Title: Dmel\CG11414 RING-type E3 ubiquitin transferase in Drosophila melanogaster

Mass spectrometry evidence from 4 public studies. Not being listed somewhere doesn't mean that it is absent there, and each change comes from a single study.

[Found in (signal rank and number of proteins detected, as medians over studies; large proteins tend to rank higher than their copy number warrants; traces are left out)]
- testis; no. 1600 of 5700 (1 study)
- prepupa; no. 2400 of 6900 (1 study)
- larva; no. 2100 of 5000 (1 study)
- S2R+ cells; no. 2300 of 4200 (1 study)

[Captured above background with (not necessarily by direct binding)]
- cytosolic V5-TurboID vs lacZ without TurboID — NeutrAvidin pull-downs of biotinylated proteins from fat body of Drosophila melanogaster larvae 6 h after wing imaginal disc ablation — quantified only in cytosolic V5-TurboID (n=3)
- cytosolic V5-TurboID vs lacZ without TurboID — NeutrAvidin pull-downs of biotinylated proteins from fat body of non-ablated Drosophila melanogaster larvae, sampled at the 0 h time point — 27x (n=3)